## Oryza sativa Os09g0556500 – Cysteine--tRNA ligase CPS1 homolog, chloroplastic/mitochondrial [Q0IZQ2]

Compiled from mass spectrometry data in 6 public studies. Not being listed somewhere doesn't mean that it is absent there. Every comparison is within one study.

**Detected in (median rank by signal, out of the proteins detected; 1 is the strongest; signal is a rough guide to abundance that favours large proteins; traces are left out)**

- leaf: rank 1400 of 6200 (5 studies, 630 to 4400)
- leaf (Oryza sativa with Magnaporthe oryzae): rank 1300 of 2300 (1 study)
- seedling: rank 1900 of 4200 (1 study)